# Double PHD fingers 2 (Dpf2) in Rattus norvegicus

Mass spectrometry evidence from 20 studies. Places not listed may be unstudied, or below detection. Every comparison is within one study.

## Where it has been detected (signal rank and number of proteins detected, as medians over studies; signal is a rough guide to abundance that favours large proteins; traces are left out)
• heart primordium  no. 1200 of 7200 (1 study)
• primitive heart tube  no. 1800 of 7100 (1 study)
• INS-1E cells  no. 2400 of 10000 (1 study)
• thymus  no. 1600 of 3800 (1 study)
• astrocytes  no. 1700 of 3700 (1 study)
• R28 cells  no. 1900 of 4200 (1 study)
• INS-1 cells  no. 2300 of 5000 (1 study)
• lung  no. 2900 of 7600 (2 studies)
• atrial cardiomyocytes  no. 2300 of 4400 (1 study)
• neurointermediate lobe of pituitary  no. 3000 of 7400 (2 studies, 2800 to 3200)
• cerebellum molecular layer  no. 2800 of 5100 (1 study)
• NR8383 cells  no. 3300 of 6000 (1 study)
• cardiomyocytes  no. 2800 of 4000 (1 study)
• bone marrow mesenchymal stromal cells  no. 4000 of 7300 (1 study)
• glomerulus  no. 3900 of 6200 (1 study)
• kidney tubules  no. 4000 of 5900 (1 study)
• kidney  no. 4700 of 7600 (2 studies, 4000 to 5500)

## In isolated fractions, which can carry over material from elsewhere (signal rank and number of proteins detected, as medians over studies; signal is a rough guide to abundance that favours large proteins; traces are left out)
• INS-1E cells, nucleus  no. 800 of 9300 (1 study)
• INS-1E cells, membranes  no. 1900 of 9300 (1 study)

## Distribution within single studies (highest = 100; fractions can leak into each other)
• fractions of INS-1E cells: nucleus 100, membranes 19, whole 15, cytoplasm 2

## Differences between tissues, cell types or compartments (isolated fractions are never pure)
• Rattus norvegicus INS-1E cells; cytoplasm vs total lysate: 9.8× lower (n=3)
• Rattus norvegicus INS-1E cells; nucleus vs total lysate: 5.9× higher (n=3)

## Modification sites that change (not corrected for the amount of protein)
• S142 phosphorylation (A0A0G2K948): rat cardiac cells in an in vitro model of myocardial hypertrophy and fibrosis; myocardial hypertrophy and fibrosis model vs control: 1.5× lower (n=3)
• S142 phosphorylation (G3V8U3): differentiated rat L6 myotubes; DNP vs untreated: 2× higher (n=4)
• S142 phosphorylation (G3V8U3): differentiated rat L6 myotubes; aripiprazole vs untreated: 3.5× higher (n=4)
• S142 phosphorylation (G3V8U3): differentiated rat L6 myotubes; AICAR and A-769662 vs untreated: 2.4× higher (n=3)
• S142 phosphorylation (G3V8U3): differentiated rat L6 myotubes; hyperosmotic stress vs untreated: 2.1× higher (n=3)